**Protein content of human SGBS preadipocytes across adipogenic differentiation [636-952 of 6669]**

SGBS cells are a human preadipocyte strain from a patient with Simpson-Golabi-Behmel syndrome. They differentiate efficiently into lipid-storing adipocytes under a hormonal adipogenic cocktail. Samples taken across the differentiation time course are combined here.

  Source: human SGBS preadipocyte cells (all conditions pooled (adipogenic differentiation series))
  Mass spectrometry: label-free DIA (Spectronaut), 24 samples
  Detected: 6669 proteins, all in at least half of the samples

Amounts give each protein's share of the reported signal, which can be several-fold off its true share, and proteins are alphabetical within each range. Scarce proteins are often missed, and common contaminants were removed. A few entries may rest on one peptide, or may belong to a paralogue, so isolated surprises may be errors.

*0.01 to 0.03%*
ATP-binding cassette sub-family E member 1 (ABCE1); Putative protein-lysine deacylase ABHD14B (ABHD14B); 3-ketoacyl-CoA thiolase, peroxisomal (ACAA1); Acetyl-CoA carboxylase 2 (ACACB); Short-chain specific acyl-CoA dehydrogenase, mitochondrial (ACADS); Acetyl-CoA acetyltransferase, cytosolic (ACAT2); Acyl-coenzyme A thioesterase 13 (ACOT13); Actin-related protein 2 (ACTR2); Adipogenesis regulatory factor (ADIRF); Mitochondrial inner membrane m-AAA protease component AFG3L2 (AFG3L2); Adenosylhomocysteinase (AHCY); Apoptosis-inducing factor 1, mitochondrial (AIFM1); Ferroptosis suppressor protein 1 (AIFM2); Aminoacyl tRNA synthase complex-interacting multifunctional protein 2 (AIMP2); Aldo-keto reductase family 1 member B1 (AKR1B1); Delta-1-pyrroline-5-carboxylate dehydrogenase, mitochondrial (ALDH4A1); Alpha-aminoadipic semialdehyde dehydrogenase (ALDH7A1); Acidic leucine-rich nuclear phosphoprotein 32 family member A (ANP32A); Acidic leucine-rich nuclear phosphoprotein 32 family member B (ANP32B); Annexin A11 (ANXA11).
Annexin A7 (ANXA7); AP-2 complex subunit alpha-1 (AP2A1); AP-2 complex subunit beta (AP2B1); Isoform of Q9BQE5, Apolipoprotein L2 (APOL2); Actin-related protein 2/3 complex subunit 1B (ARPC1B); Autophagy-related protein 101 (ATG101); Sodium/potassium-transporting ATPase subunit alpha-1 (ATP1A1); Plasma membrane calcium-transporting ATPase 1 (ATP2B1); V-type proton ATPase subunit B, brain isoform (ATP6V1B2); 2-oxoisovalerate dehydrogenase subunit alpha, mitochondrial (BCKDHA); Myc box-dependent-interacting protein 1 (BIN1); eIF5-mimic protein 2 (BZW1); Calcium/calmodulin-dependent protein kinase type II subunit delta (CAMK2D); Macrophage-capping protein (CAPG); Calpain-2 catalytic subunit (CAPN2); Caprin-1 (CAPRIN1); Caveolin-2 (CAV2); Chromobox protein homolog 3 (CBX3); T-complex protein 1 subunit epsilon (CCT5); CD151 antigen (CD151).
Platelet glycoprotein 4 (CD36); CD81 antigen (CD81); CD99 antigen (CD99); Cell division control protein 42 homolog (CDC42); MICOS complex subunit MIC19 (CHCHD3); Creatine kinase U-type, mitochondrial (CKMT1A); Cytochrome c oxidase assembly factor 3 homolog, mitochondrial (COA3); Collagen alpha-1(I) chain (COL1A1); Procollagen galactosyltransferase 1 (COLGALT1); COP9 signalosome complex subunit 4 (COPS4); Coatomer subunit zeta-1 (COPZ1); Mast cell carboxypeptidase A (CPA3); Carboxypeptidase Q (CPQ); Cartilage-associated protein (CRTAP); Exportin-2 (CSE1L); Cytochrome P450 1B1 (CYP1B1); Dynactin subunit 2 (DCTN2); ATP-dependent RNA helicase DDX3X (DDX3X); Density-regulated protein (DENR); Derlin-1 (DERL1).
Dihydrolipoyl dehydrogenase, mitochondrial (DLD); Deoxyribonuclease-2-alpha (DNASE2); Dynamin-2 (DNM2); Dipeptidyl peptidase 2 (DPP7); Dihydropyrimidinase-related protein 3 (DPYSL3); Destrin (DSTN); Cytoplasmic dynein 1 light intermediate chain 2 (DYNC1LI2); Cytoplasmic dynein 2 heavy chain 1 (DYNC2H1); Enoyl-CoA delta isomerase 1, mitochondrial (ECI1); Etoposide-induced protein 2.4 homolog (EI24); Eukaryotic translation initiation factor 1b (EIF1B); Eukaryotic translation initiation factor 2 subunit 3 (EIF2S3); Eukaryotic translation initiation factor 3 subunit A (EIF3A); Eukaryotic translation initiation factor 3 subunit B (EIF3B); Eukaryotic translation initiation factor 3 subunit F (EIF3F); Eukaryotic translation initiation factor 3 subunit I (EIF3I); Eukaryotic translation initiation factor 4E (EIF4E); Eukaryotic translation initiation factor 5 (EIF5); ELAV-like protein 1 (ELAVL1); Elongin-C (ELOC).
Very long chain fatty acid elongase 5 (ELOVL5); EMILIN-1 (EMILIN1); Nucleoside diphosphate phosphatase ENTPD5 (ENTPD5); Band 4.1-like protein 2 (EPB41L2); Endoplasmic reticulum aminopeptidase 1 (ERAP1); Endoplasmic reticulum-Golgi intermediate compartment protein 1 (ERGIC1); Enhancer of rudimentary homolog (ERH); Electron transfer flavoprotein-ubiquinone oxidoreductase, mitochondrial (ETFDH); Fumarylacetoacetase (FAH); Protein FAM162A (FAM162A); Phenylalanine--tRNA ligase alpha subunit (FARSA); Phenylalanine--tRNA ligase beta subunit (FARSB); rRNA 2'-O-methyltransferase fibrillarin (FBL); Fibulin-2 (FBLN2); Four and a half LIM domains protein 2 (FHL2); Peptidyl-prolyl cis-trans isomerase FKBP2 (FKBP2); Peptidyl-prolyl cis-trans isomerase FKBP3 (FKBP3); Peptidyl-prolyl cis-trans isomerase FKBP9 (FKBP9); Far upstream element-binding protein 1 (FUBP1); FUN14 domain-containing protein 2 (FUNDC2).
Ras GTPase-activating protein-binding protein 1 (G3BP1); Trifunctional purine biosynthetic protein adenosine-3 (GART); Glutamine amidotransferase-like class 1 domain-containing protein 3, mitochondrial (GATD3); ATPase GET3 (GET3); Golgi apparatus protein 1 (GLG1); Golgi-associated plant pathogenesis-related protein 1 (GLIPR2); GEM-interacting protein (GMIP); Guanine nucleotide-binding protein G(i) subunit alpha-1 (GNAI1); Guanine nucleotide-binding protein G(i) subunit alpha-2 (GNAI2); Aspartate aminotransferase, cytoplasmic (GOT1); Glycerol-3-phosphate dehydrogenase 1-like protein (GPD1L); Glycerol-3-phosphate dehydrogenase, mitochondrial (GPD2); COP9 signalosome complex subunit 1 (GPS1); Glutathione peroxidase 7 (GPX7); Probable glutathione peroxidase 8 (GPX8); GrpE protein homolog 1, mitochondrial (GRPEL1); Gelsolin (GSN); Eukaryotic peptide chain release factor GTP-binding subunit ERF3A (GSPT1); Glycogenin-1 (GYG1); Glycogen [starch] synthase, muscle (GYS1).
Histidine--tRNA ligase, cytoplasmic (HARS1); Beta-hexosaminidase subunit beta (HEXB); 3-hydroxyisobutyrate dehydrogenase, mitochondrial (HIBADH); 3-hydroxyisobutyryl-CoA hydrolase, mitochondrial (HIBCH); Hexokinase-1 (HK1); HLA class I histocompatibility antigen, A alpha chain (HLA-A); HLA class I histocompatibility antigen, alpha chain F (HLA-F); Signal peptide peptidase (HM13); Heme oxygenase 1 (HMOX1); Heterogeneous nuclear ribonucleoprotein A0 (HNRNPA0); Heterogeneous nuclear ribonucleoprotein A/B (HNRNPAB); Heterogeneous nuclear ribonucleoprotein M (HNRNPM); Heterogeneous nuclear ribonucleoprotein U-like protein 2 (HNRNPUL2); Heterochromatin protein 1-binding protein 3 (HP1BP3); 3-hydroxyacyl-CoA dehydrogenase type-2 (HSD17B10); Very-long-chain 3-oxoacyl-CoA reductase (HSD17B12); Hydroxysteroid dehydrogenase-like protein 2 (HSDL2); Serine protease HTRA1 (HTRA1); Isoleucine--tRNA ligase, cytoplasmic (IARS1); Interferon-induced transmembrane protein 3 (IFITM3).
Inhibitor of nuclear factor kappa-B kinase-interacting protein (IKBIP); Interleukin enhancer-binding factor 3 (ILF3); 2-hydroxyacyl-CoA lyase 2 (ILVBL); Isochorismatase domain-containing protein 1 (ISOC1); Integrin alpha-5 (ITGA5); Integrin alpha-V (ITGAV); Isovaleryl-CoA dehydrogenase, mitochondrial (IVD); BTB/POZ domain-containing protein KCTD12 (KCTD12); KH domain-containing, RNA-binding, signal transduction-associated protein 1 (KHDRBS1); Ragulator complex protein LAMTOR1 (LAMTOR1); Ragulator complex protein LAMTOR3 (LAMTOR3); Ragulator complex protein LAMTOR5 (LAMTOR5); Galectin-3-binding protein (LGALS3BP); Protein ERGIC-53 (LMAN1); Lamin-B2 (LMNB2); Leucyl-cystinyl aminopeptidase (LNPEP); Lon protease homolog, mitochondrial (LONP1); Lipoma-preferred partner (LPP); Alpha-2-macroglobulin receptor-associated protein (LRPAP1); Lanosterol synthase (LSS).
Leukotriene A-4 hydrolase (LTA4H); Isoform of P78559, Microtubule-associated protein 1A (MAP1A); Microtubule-associated protein RP/EB family member 3 (MAPRE3); S-adenosylmethionine synthase isoform type-2 (MAT2A); Methionine adenosyltransferase 2 subunit beta (MAT2B); Matrin-3 (MATR3); NAD-dependent malic enzyme, mitochondrial (ME2); Methionine aminopeptidase 1D, mitochondrial (METAP1D); Matrix metalloproteinase-14 (MMP14); Small ribosomal subunit protein mS23 (MRPS23); Cytochrome c oxidase subunit 1 (MT-CO1); Cytochrome c oxidase subunit 2 (MT-CO2); Metallothionein-2 (MT2A); Mitochondrial carrier homolog 2 (MTCH2); Major vault protein (MVP); Myeloid-derived growth factor (MYDGF); Myosin-10 (MYH10); Myosin light chain 1/3, skeletal muscle isoform (MYL1/MYL3); Unconventional myosin-X (MYO10); NADH dehydrogenase [ubiquinone] 1 alpha subcomplex subunit 9, mitochondrial (NDUFA9).
NADH dehydrogenase [ubiquinone] 1 beta subcomplex subunit 10 (NDUFB10); NADH dehydrogenase [ubiquinone] 1 beta subcomplex subunit 11, mitochondrial (NDUFB11); NADH dehydrogenase [ubiquinone] 1 beta subcomplex subunit 5, mitochondrial (NDUFB5); NADH dehydrogenase [ubiquinone] 1 beta subcomplex subunit 6 (NDUFB6); NADH dehydrogenase [ubiquinone] iron-sulfur protein 8, mitochondrial (NDUFS8); NADH dehydrogenase [ubiquinone] flavoprotein 2, mitochondrial (NDUFV2); NEDD8-MDP1 readthrough, NEDD8 (NEDD8-MDP1); Neurofilament medium polypeptide (NEFM); NFU1 iron-sulfur cluster scaffold homolog, mitochondrial (NFU1); Nidogen-1 (NID1); NPC intracellular cholesterol transporter 2 (NPC2); Sterol-4-alpha-carboxylate 3-dehydrogenase, decarboxylating (NSDHL); Vesicle-fusing ATPase (NSF); NSFL1 cofactor p47 (NSFL1C); Polyadenylate-binding protein 4 (PABPC4); Bifunctional phosphoribosylaminoimidazole carboxylase/phosphoribosylaminoimidazole succinocarboxamide synthetase (PAICS); Palladin (PALLD); Pre-B-cell leukemia transcription factor-interacting protein 1 (PBXIP1); Phosphoenolpyruvate carboxykinase, cytosolic [GTP] (PCK1); PDZ and LIM domain protein 5 (PDLIM5).
PDZ and LIM domain protein 7 (PDLIM7); ATP-dependent 6-phosphofructokinase, platelet type (PFKP); Profilin-2 (PFN2); 6-phosphogluconolactonase (PGLS); Membrane-associated progesterone receptor component 2 (PGRMC2); Putative phospholipase B-like 2 (PLBD2); Procollagen-lysine,2-oxoglutarate 5-dioxygenase 2 (PLOD2); Multifunctional procollagen lysine hydroxylase and glycosyltransferase LH3 (PLOD3); Proteolipid protein 2 (PLP2); Pyridoxine-5'-phosphate oxidase (PNPO); POTE ankyrin domain family member J (POTEJ); Inorganic pyrophosphatase 2, mitochondrial (PPA2); Peptidyl-prolyl cis-trans isomerase C (PPIC); Serine/threonine-protein phosphatase PP1-gamma catalytic subunit (PPP1CC); PRA1 family protein 2 (PRAF2); Lysosomal Pro-X carboxypeptidase (PRCP); Peroxiredoxin-2 (PRDX2); 5'-AMP-activated protein kinase subunit gamma-1 (PRKAG1); Peroxiredoxin-like 2A (PRXL2A); Proteasome subunit alpha type-2 (PSMA2).
Proteasome subunit alpha type-3 (PSMA3); Proteasome subunit beta type-5 (PSMB5); 26S proteasome regulatory subunit 6A (PSMC3); 26S proteasome regulatory subunit 10B (PSMC6); 26S proteasome non-ATPase regulatory subunit 1 (PSMD1); 26S proteasome non-ATPase regulatory subunit 11 (PSMD11); 26S proteasome non-ATPase regulatory subunit 6 (PSMD6); 26S proteasome non-ATPase regulatory subunit 7 (PSMD7); 26S proteasome non-ATPase regulatory subunit 8 (PSMD8); Proteasome activator complex subunit 1 (PSME1); Prostaglandin E synthase 3 (PTGES3); Serine/threonine-protein phosphatase 2A activator (PTPA); Ras-related protein Rab-14 (RAB14); Ras-related protein Rab-2A (RAB2A); Ras-related protein Rab-6A (RAB6A); Guanine nucleotide exchange factor MSS4 (RABIF); UV excision repair protein RAD23 homolog A (RAD23A); Ran-specific GTPase-activating protein (RANBP1); Ras GTPase-activating protein 4B (RASA4B/RASA4); Receptor expression-enhancing protein 5 (REEP5).
2-iminobutanoate/2-iminopropanoate deaminase (RIDA); Regulator of microtubule dynamics protein 1 (RMDN1); Large ribosomal subunit protein eL20 (RPL18A); Large ribosomal subunit protein eL19 (RPL19); Large ribosomal subunit protein eL28 (RPL28); Large ribosomal subunit protein eL34 (RPL34); Large ribosomal subunit protein eL36 (RPL36); Large ribosomal subunit protein uL30 (RPL7); Dolichyl-diphosphooligosaccharide--protein glycosyltransferase subunit 2 (RPN2); Small ribosomal subunit protein uS19 (RPS15); Small ribosomal subunit protein eS17 (RPS17); Small ribosomal subunit protein uS5 (RPS2); Small ribosomal subunit protein uS12 (RPS23); Small ribosomal subunit protein eS28 (RPS28); Ribosome-binding protein 1 (RRBP1); RNA transcription, translation and transport factor protein (RTRAF); RuvB-like 1 (RUVBL1); RuvB-like 2 (RUVBL2); Protein S100-A6 (S100A6); Serine--tRNA ligase, cytoplasmic (SARS1).
Ribosome maturation protein SBDS (SBDS); Sterol regulatory element-binding protein cleavage-activating protein (SCAP); Lysosome membrane protein 2 (SCARB2); Protein transport protein Sec23A (SEC23A); Isoform of O94979, WD_REPEATS_REGION domain-containing protein (SEC31A); Serpin B6 (SERPINB6); Glia-derived nexin (SERPINE2); Protein SET (SET); Splicing factor, proline- and glutamine-rich (SFPQ); Sideroflexin-3 (SFXN3); Adapter SH3BGRL (SH3BGRL); Electrogenic aspartate/glutamate antiporter SLC25A12, mitochondrial (SLC25A12); Mitochondrial adenyl nucleotide antiporter SLC25A24 (SLC25A24); Long-chain fatty acid transport protein 1 (SLC27A1); Amino acid transporter heavy chain SLC3A2 (SLC3A2); Schlafen family member 11 (SLFN11); SRA stem-loop-interacting RNA-binding protein, mitochondrial (SLIRP); Small nuclear ribonucleoprotein Sm D2 (SNRPD2); Small nuclear ribonucleoprotein Sm D3 (SNRPD3); Small nuclear ribonucleoprotein E (SNRPE).
SRC kinase signaling inhibitor 1 (SRCIN1); Sorcin (SRI); Signal recognition particle 9 kDa protein (SRP9); Signal recognition particle receptor subunit beta (SRPRB); Signal transducer and activator of transcription 3 (STAT3); Dolichyl-diphosphooligosaccharide--protein glycosyltransferase subunit STT3A (STT3A); Dolichyl-diphosphooligosaccharide--protein glycosyltransferase subunit STT3B (STT3B); Succinate--CoA ligase [ADP-forming] subunit beta, mitochondrial (SUCLA2); Succinate--CoA ligase [ADP/GDP-forming] subunit alpha, mitochondrial (SUCLG1); Ras/Rap GTPase-activating protein SynGAP (SYNGAP1); Synaptophysin-like protein 1 (SYPL1); TATA-binding protein-associated factor 2N (TAF15); Very-long-chain enoyl-CoA reductase (TECR); Isoform of Q92734, Protein TFG (TFG); Transferrin receptor protein 1 (TFRC); Transforming growth factor-beta-induced protein ig-h3 (TGFBI); Mitochondrial import inner membrane translocase subunit Tim13 (TIMM13); Transmembrane 9 superfamily member 3 (TM9SF3); Tenascin (TNC); Isoform of Q9HBL0, Tensin-1 (TNS1).
Tropomyosin beta chain (TPM2); Heat shock protein 75 kDa, mitochondrial (TRAP1); Trafficking protein particle complex subunit 3 (TRAPPC3); Transcription intermediary factor 1-beta (TRIM28); Tubulin beta-3 chain (TUBB3); Tubulin beta-8 chain (TUBB8); Thioredoxin domain-containing protein 12 (TXNDC12); Splicing factor U2AF 35 kDa subunit (U2AF1); NEDD8-conjugating enzyme Ubc12 (UBE2M); Cytochrome b-c1 complex subunit 8 (UQCRQ); Ubiquitin carboxyl-terminal hydrolase 14 (USP14); Ubiquitin carboxyl-terminal hydrolase 25 (USP25); Valine--tRNA ligase (VARS1); Synaptic vesicle membrane protein VAT-1 homolog (VAT1); Vacuolar protein sorting-associated protein 35 (VPS35); Y-box-binding protein 3 (YBX3); Tyrosine-protein kinase ZAP-70 (ZAP70).